Title: Cavia porcellus RER1 (Protein RER1)

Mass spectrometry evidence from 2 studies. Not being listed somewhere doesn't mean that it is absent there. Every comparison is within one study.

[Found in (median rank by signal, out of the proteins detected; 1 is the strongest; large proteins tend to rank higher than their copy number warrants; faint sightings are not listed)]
- retina — no. 4000 of 6600 (1 study)
- choroid — no. 4100 of 6700 (1 study)
- sclera — no. 3900 of 6100 (1 study)

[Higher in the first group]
- aortic constriction plus isoproterenol heart failure vs sham control [left ventricle free wall of guinea pig hearts]: 1.5x (n=4)